## SGSH, N-sulfoglucosamine sulfohydrolase in Sus scrofa

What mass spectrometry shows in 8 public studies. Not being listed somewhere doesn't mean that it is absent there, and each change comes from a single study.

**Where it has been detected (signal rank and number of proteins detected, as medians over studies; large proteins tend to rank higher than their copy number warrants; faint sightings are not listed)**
- pancreatic ductal organoids [no. 2600 of 8300 (1 study)]
- liver [no. 2200 of 5600 (1 study)]
- lung [no. 2300 of 6100 (1 study)]
- stomach pylorus [no. 1700 of 3000 (1 study)]
- endometrium [no. 2400 of 5100 (1 study)]
- pituitary gland [no. 2700 of 6400 (1 study)]
- anterior pituitary cells [no. 3800 of 6400 (1 study)]
- pancreas [no. 4600 of 6900 (1 study)]